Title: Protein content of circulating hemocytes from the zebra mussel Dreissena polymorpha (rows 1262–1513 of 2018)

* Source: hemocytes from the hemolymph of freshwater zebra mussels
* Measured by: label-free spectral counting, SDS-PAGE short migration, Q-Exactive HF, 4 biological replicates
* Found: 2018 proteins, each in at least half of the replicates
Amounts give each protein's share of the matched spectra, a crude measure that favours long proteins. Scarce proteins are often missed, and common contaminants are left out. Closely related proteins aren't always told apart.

* DPMN_098392 Serine/threonine-protein phosphatase 2A 55 kDa regulatory subunit B: 120 ppm
* DPMN_030020 LITAF domain-containing protein: 120 ppm
* DPMN_024054 CDGSH iron-sulfur domain-containing protein 2 homologue: 120 ppm
* DPMN_023267 Uncharacterized protein: 120 ppm
* DPMN_091728 C2 DOCK-type domain-containing protein: 120 ppm
* DPMN_046898 Adenosine deaminase: 120 ppm
* DPMN_148572 IF rod domain-containing protein: 120 ppm
* DPMN_177963 non-specific serine/threonine protein kinase: 120 ppm
* DPMN_045065 Uncharacterized protein: 120 ppm
* DPMN_165406 Insulin-degrading enzyme: 120 ppm
* DPMN_049939 RalBP1-associated Eps domain-containing protein 1: 120 ppm
* DPMN_053814 Oligomycin sensitivity conferral protein: 120 ppm
* DPMN_085284 Vitellogenin domain-containing protein: 120 ppm
* DPMN_153134 V-type proton ATPase subunit G: 120 ppm
* DPMN_120162 GYF domain-containing protein: 120 ppm
* DPMN_115620 Glucosamine-6-phosphate isomerase: 120 ppm
* DPMN_062442 Uncharacterized protein: 120 ppm
* DPMN_156845 TLDc domain-containing protein: 120 ppm
* DPMN_099582 proline--tRNA ligase: 120 ppm
* DPMN_180889 Protein phosphatase 1 regulatory subunit 12B: 120 ppm
* DPMN_088448 Phosphofurin acidic cluster sorting protein 2: 120 ppm
* DPMN_094570 lysoplasmalogenase: 110 ppm
* DPMN_072414 hydroxyacid-oxoacid transhydrogenase: 110 ppm
* DPMN_088796 MD-2-related lipid-recognition domain-containing protein: 110 ppm
* DPMN_061589 J domain-containing protein: 110 ppm
* DPMN_010357 Calponin-homology (CH) domain-containing protein: 110 ppm
* DPMN_120221 MHD domain-containing protein: 110 ppm
* DPMN_006539 2-amino-3-ketobutyrate coenzyme A ligase, mitochondrial: 110 ppm
* DPMN_048374 Transcriptional coactivator p15 (PC4) C-terminal domain-containing protein: 110 ppm
* DPMN_167707 Exocyst complex component Sec8: 110 ppm
* DPMN_124095 TAR DNA-binding protein 43: 110 ppm
* DPMN_164669 Uncharacterized protein: 110 ppm
* DPMN_001823 Beta-chimaerin: 110 ppm
* B9TXZ8 Heat shock protein 70: 110 ppm
* DPMN_157672 RCC1-like domain-containing protein: 110 ppm
* DPMN_173820 NADH dehydrogenase [ubiquinone] flavoprotein 2, mitochondrial: 110 ppm
* CYTB Cytochrome b: 110 ppm
* DPMN_001549 MOB kinase activator 3B: 110 ppm
* DPMN_011832 Pre-mRNA-processing factor 19: 110 ppm
* DPMN_086726 Uncharacterized protein: 110 ppm
* DPMN_010433 Sorting nexin: 110 ppm
* DPMN_178284 NADH dehydrogenase [ubiquinone] iron-sulfur protein 3, mitochondrial: 110 ppm
* DPMN_000931 Protein kinase C and casein kinase substrate in neurons protein 1: 110 ppm
* DPMN_139118 Uncharacterized protein: 110 ppm
* DPMN_074835 Protein CDV3 homolog: 110 ppm
* DPMN_174952 very-long-chain enoyl-CoA reductase: 110 ppm
* A0A9D4G6W6 26S proteasome regulatory subunit RPN2 C-terminal domain-containing protein: 110 ppm
* DPMN_005165 C-factor: 110 ppm
* DPMN_035123 Gelsolin-like domain-containing protein: 110 ppm
* DPMN_058112 UBX domain-containing protein 4: 110 ppm
* DPMN_094536 BRO1 domain-containing protein: 110 ppm
* DPMN_174094 Uncharacterized protein: 110 ppm
* DPMN_151353 BAR domain-containing protein: 110 ppm
* DPMN_151703 Ras GTPase-activating protein nGAP: 110 ppm
* DPMN_094785 V-type proton ATPase subunit D: 110 ppm
* DPMN_099354 2'-phosphotransferase: 110 ppm
* DPMN_078197 AMP deaminase: 110 ppm
* DPMN_097109 RNA helicase: 110 ppm
* DPMN_042612 Tubulin--tyrosine ligase-like protein 12 SET-like domain-containing protein: 110 ppm
* DPMN_171247 DZIP3-like HEPN domain-containing protein: 110 ppm
* DPMN_118172 Choline/carnitine acyltransferase domain-containing protein: 110 ppm
* DPMN_108850 Succinate-semialdehyde dehydrogenase, mitochondrial: 110 ppm
* DPMN_034332 RRM domain-containing protein: 110 ppm
* DPMN_099619 Uncharacterized protein: 110 ppm
* DPMN_100243 Methylcrotonoyl-CoA carboxylase subunit alpha, mitochondrial: 110 ppm
* DPMN_091325 Macro domain-containing protein: 110 ppm
* DPMN_146761 Guanine nucleotide exchange factor VAV2: 110 ppm
* DPMN_137924 Aldehyde dehydrogenase domain-containing protein: 110 ppm
* DPMN_117613 Small ribosomal subunit protein uS12: 110 ppm
* DPMN_034193 DDHD domain-containing protein: 110 ppm
* DPMN_134767 Importin subunit alpha: 110 ppm
* DPMN_173635 Group XV phospholipase A2: 110 ppm
* DPMN_029014 Uncharacterized protein: 110 ppm
* DPMN_033709 Phospholipase A2: 110 ppm
* DPMN_141192 Histone H2A: 110 ppm
* DPMN_167093 Exocyst complex component: 110 ppm
* DPMN_132282 Programmed cell death protein 10 dimerisation domain-containing protein: 110 ppm
* DPMN_006540 Protein HTATIP2: 110 ppm
* DPMN_012932 Ribosome maturation protein SBDS: 110 ppm
* DPMN_177393 Eukaryotic translation initiation factor 2 subunit 2: 110 ppm
* DPMN_092377 Failed axon connections homolog: 110 ppm
* DPMN_107716 IF rod domain-containing protein: 110 ppm
* DPMN_159702 Uncharacterized protein: 110 ppm
* DPMN_055951 Serpin domain-containing protein: 110 ppm
* DPMN_058210 Large ribosomal subunit protein uL14: 100 ppm
* DPMN_051211 PB1 domain-containing protein: 100 ppm
* DPMN_085383 NADAR domain-containing protein: 100 ppm
* DPMN_139312 K Homology domain-containing protein: 100 ppm
* DPMN_056770 mRNA export factor: 100 ppm
* DPMN_056120 Uncharacterized protein: 100 ppm
* DPMN_052551 Serine-threonine kinase receptor-associated protein: 100 ppm
* DPMN_004582 Translocon-associated protein subunit delta: 100 ppm
* DPMN_077922 Long-chain specific acyl-CoA dehydrogenase, mitochondrial: 100 ppm
* DPMN_081157 Hydroxysteroid dehydrogenase-like protein 2: 100 ppm
* DPMN_007104 Apoptosis inhibitor 5: 100 ppm
* DPMN_171507 NACHT domain-containing protein: 100 ppm
* DPMN_111493 Beta-lactamase-related domain-containing protein: 100 ppm
* DPMN_024587 Peflin: 100 ppm
* DPMN_034941 Saposin B-type domain-containing protein: 100 ppm
* DPMN_165143 GDP-fucose protein O-fucosyltransferase 1: 100 ppm
* DPMN_070452 GDP-mannose 4,6-dehydratase: 100 ppm
* DPMN_150611 peptidylprolyl isomerase: 100 ppm
* DPMN_059917 Uncharacterized protein: 100 ppm
* DPMN_023628 ABC transporter domain-containing protein: 100 ppm
* DPMN_112448 Aldehyde dehydrogenase domain-containing protein: 100 ppm
* DPMN_042381 60S ribosomal protein L44: 100 ppm
* DPMN_006626 Major vault protein: 100 ppm
* DPMN_095713 EF-hand domain-containing protein: 100 ppm
* DPMN_048373 Beta-hexosaminidase: 99 ppm
* DPMN_106364 isocitrate dehydrogenase (NAD(+)): 99 ppm
* DPMN_116365 Electron transfer flavoprotein-ubiquinone oxidoreductase: 99 ppm
* DPMN_105756 Mitochondria-eating protein C-terminal domain-containing protein: 99 ppm
* DPMN_082089 Small ribosomal subunit protein eS28: 99 ppm
* DPMN_121294 Selenide, water dikinase: 99 ppm
* DPMN_158460 NACHT domain-containing protein: 99 ppm
* DPMN_157110 protein kinase C: 99 ppm
* DPMN_130003 DZF domain-containing protein: 97 ppm
* DPMN_097013 BMERB domain-containing protein: 97 ppm
* DPMN_116174 Uncharacterized protein: 97 ppm
* DPMN_087999 Uncharacterized protein: 94 ppm
* DPMN_111178 6-phosphogluconate dehydrogenase NADP-binding domain-containing protein: 94 ppm
* DPMN_048232 Nuclear cap-binding protein subunit 1: 94 ppm
* DPMN_111117 Ras GTPase-activating protein 1: 94 ppm
* DPMN_109913 Exocyst complex component 1: 94 ppm
* DPMN_167472 ENTH domain-containing protein: 94 ppm
* DPMN_105036 VWFD domain-containing protein: 94 ppm
* DPMN_084374 Exportin-2: 94 ppm
* DPMN_182961 Pyrroline-5-carboxylate reductase: 94 ppm
* DPMN_170692 Chitinase: 94 ppm
* DPMN_133190 HotDog ACOT-type domain-containing protein: 94 ppm
* DPMN_055326 Carboxylic ester hydrolase: 94 ppm
* DPMN_149541 SAP domain-containing protein: 94 ppm
* DPMN_154499 Peptidase M16 C-terminal domain-containing protein: 94 ppm
* DPMN_015653 Uncharacterized protein: 94 ppm
* DPMN_021268 Uncharacterized protein: 94 ppm
* DPMN_170684 Uncharacterized protein: 94 ppm
* DPMN_074227 Cytochrome P450: 94 ppm
* DPMN_073925 Palmitoyl-protein thioesterase 1: 94 ppm
* DPMN_120868 C-type lectin domain-containing protein: 94 ppm
* DPMN_064450 60S ribosomal protein L37a: 94 ppm
* DPMN_055586 Cleavage stimulation factor subunit 3: 94 ppm
* DPMN_014719 CDP-diacylglycerol--inositol 3-phosphatidyltransferase: 94 ppm
* DPMN_158991 DEUBAD domain-containing protein: 94 ppm
* DPMN_011343 Uncharacterized protein: 94 ppm
* DPMN_132243 STING ligand-binding domain-containing protein: 94 ppm
* DPMN_099612 Uncharacterized protein: 94 ppm
* DPMN_148971 TLDc domain-containing protein: 94 ppm
* A0A9D4KLF0 Coiled-coil domain-containing protein 22 homolog: 94 ppm
* DPMN_067779 Protein transport protein Sec61 subunit beta: 94 ppm
* DPMN_051892 Arf-GAP domain-containing protein: 94 ppm
* DPMN_006844 Alpha/beta hydrolase fold-3 domain-containing protein: 94 ppm
* DPMN_107714 PurE domain-containing protein: 94 ppm
* DPMN_096265 Eukaryotic translation initiation factor 5: 94 ppm
* DPMN_174582 Serine/threonine protein phosphatase 2A regulatory subunit: 94 ppm
* DPMN_174369 phosphoinositide phospholipase C: 94 ppm
* DPMN_107133 RH1 domain-containing protein: 94 ppm
* DPMN_118312 26S proteasome non-ATPase regulatory subunit 6: 94 ppm
* DPMN_105193 VWFA domain-containing protein: 94 ppm
* DPMN_114455 Vacuolar protein sorting-associated protein 45: 92 ppm
* DPMN_045902 Sulfotransferase domain-containing protein: 92 ppm
* DPMN_169641 RRM domain-containing protein: 92 ppm
* A0A9D4CYZ4 Uncharacterized protein: 92 ppm
* DPMN_094358 Glycosyl hydrolase family 31 C-terminal domain-containing protein: 92 ppm
* DPMN_159519 Neurobeachin: 92 ppm
* DPMN_173401 NADH dehydrogenase [ubiquinone] 1 beta subcomplex subunit 9: 92 ppm
* DPMN_087353 Signal recognition particle 54 kDa protein: 92 ppm
* DPMN_170367 Uncharacterized protein: 92 ppm
* DPMN_010266 Ankyrin repeat domain-containing protein: 92 ppm
* DPMN_181598 Tyrosine-protein phosphatase non-receptor type 13: 92 ppm
* DPMN_055453 Uncharacterized protein: 92 ppm
* DPMN_165987 inositol-polyphosphate 5-phosphatase: 92 ppm
* DPMN_024819 PDZ domain-containing protein: 92 ppm
* DPMN_009845 Sialate O-acetylesterase domain-containing protein: 92 ppm
* DPMN_136685 EF-hand domain-containing protein: 90 ppm
* DPMN_121041 Transmembrane protein 43: 90 ppm
* DPMN_095807 ATPase AAA-type core domain-containing protein: 88 ppm
* DPMN_063208 B box-type domain-containing protein: 88 ppm
* DPMN_156724 CUB domain-containing protein: 88 ppm
* DPMN_162629 Uncharacterized protein: 88 ppm
* DPMN_137012 GTPase-activating Rap/Ran-GAP domain-like protein 3: 88 ppm
* DPMN_046830 Nicotinate phosphoribosyltransferase: 88 ppm
* DPMN_039097 Uncharacterized protein: 87 ppm
* DPMN_131966 Uncharacterized protein: 87 ppm
* DPMN_036568 Uncharacterized protein: 86 ppm
* DPMN_190118 Uncharacterized protein: 86 ppm
* DPMN_017849 Chromo domain-containing protein: 85 ppm
* DPMN_003846 6-phosphofructo-2-kinase domain-containing protein: 85 ppm
* DPMN_001140 FAD-binding FR-type domain-containing protein: 85 ppm
* DPMN_092895 Uncharacterized protein: 85 ppm
* DPMN_165362 Tetraspanin: 85 ppm
* DPMN_161656 Ig-like domain-containing protein: 85 ppm
* DPMN_150151 Metalloendopeptidase: 85 ppm
* DPMN_135896 Calpain catalytic domain-containing protein: 85 ppm
* DPMN_130405 Prohibitin: 85 ppm
* DPMN_091693 Epidermal growth factor receptor substrate 15-like 1: 85 ppm
* DPMN_071657 Selenoprotein W: 85 ppm
* DPMN_129771 Uncharacterized protein: 85 ppm
* DPMN_088611 Uncharacterized protein: 85 ppm
* DPMN_117615 PRA1 family protein: 85 ppm
* DPMN_154477 Major facilitator superfamily (MFS) profile domain-containing protein: 85 ppm
* DPMN_164722 Cathepsin L: 85 ppm
* DPMN_177717 Cleavage and polyadenylation specificity factor subunit 5: 85 ppm
* DPMN_169963 Uncharacterized protein: 85 ppm
* DPMN_044312 Mitochondrial glutamate carrier 2: 85 ppm
* DPMN_083432 Maltase: 85 ppm
* DPMN_043865 Hsp90 co-chaperone Cdc37: 85 ppm
* DPMN_037062 Uncharacterized protein: 85 ppm
* DPMN_030480 non-specific serine/threonine protein kinase: 85 ppm
* DPMN_169894 Bactericidal permeability-increasing protein: 85 ppm
* DPMN_030525 COP9 signalosome complex subunit 5: 85 ppm
* DPMN_013701 Ras-related protein Rab-35: 85 ppm
* DPMN_037518 Uncharacterized protein: 85 ppm
* DPMN_100227 Active breakpoint cluster region-related protein: 85 ppm
* DPMN_071256 Ig-like domain-containing protein: 85 ppm
* DPMN_114453 non-specific serine/threonine protein kinase: 85 ppm
* DPMN_167183 GPI transamidase component PIG-S: 85 ppm
* DPMN_003926 Uncharacterized protein: 85 ppm
* DPMN_098308 RNA helicase: 85 ppm
* DPMN_059675 Granulins domain-containing protein: 85 ppm
* DPMN_083403 40S ribosomal protein S21: 85 ppm
* DPMN_143513 Ubiquilin: 85 ppm
* DPMN_110400 mitogen-activated protein kinase kinase: 85 ppm
* DPMN_152151 Matrin-type domain-containing protein: 85 ppm
* DPMN_069519 UNC-45/Cro1/She4 central domain-containing protein: 85 ppm
* DPMN_103498 Omega-crystallin: 85 ppm
* DPMN_107588 La-related protein 6: 85 ppm
* DPMN_016616 Tubulin alpha chain: 85 ppm
* DPMN_130619 Uncharacterized protein: 85 ppm
* DPMN_014726 L-dopachrome isomerase: 85 ppm
* DPMN_071794 Thioredoxin domain-containing protein: 85 ppm
* DPMN_057570 phosphoglycerate dehydrogenase: 85 ppm
* DPMN_173092 Programmed cell death protein 6: 85 ppm
* DPMN_176716 Cytochrome b-c1 complex subunit Rieske, mitochondrial: 85 ppm
* DPMN_120803 Thiaminase-2/PQQC domain-containing protein: 85 ppm
* DPMN_096339 SUEL-type lectin domain-containing protein: 85 ppm
* DPMN_099428 Proteasome activator Blm10 middle HEAT repeats region domain-containing protein: 85 ppm
* DPMN_032363 GRAM domain-containing protein: 85 ppm
* DPMN_088164 Serine/threonine-protein phosphatase: 85 ppm
* DPMN_026363 Caspase-3: 85 ppm
* DPMN_111490 Proteasome subunit alpha type: 85 ppm
* DPMN_065823 PCI domain-containing protein: 84 ppm
* DPMN_118997 TLDc domain-containing protein: 82 ppm
* DPMN_054179 coproporphyrinogen oxidase: 82 ppm
* DPMN_017010 SH2 domain-containing protein: 82 ppm
* DPMN_183038 Disease resistance R13L4/SHOC-2-like LRR domain-containing protein: 82 ppm
* DPMN_133055 Lysosome-associated membrane glycoprotein 5: 82 ppm
* DPMN_113710 peptidylprolyl isomerase: 82 ppm
* DPMN_095924 Uncharacterized protein: 82 ppm
* DPMN_176338 Uncharacterized protein: 82 ppm
* DPMN_076850 Uncharacterized protein: 82 ppm
* DPMN_063722 Band 7 domain-containing protein: 82 ppm
* DPMN_047477 NADPH-dependent FMN reductase-like domain-containing protein: 82 ppm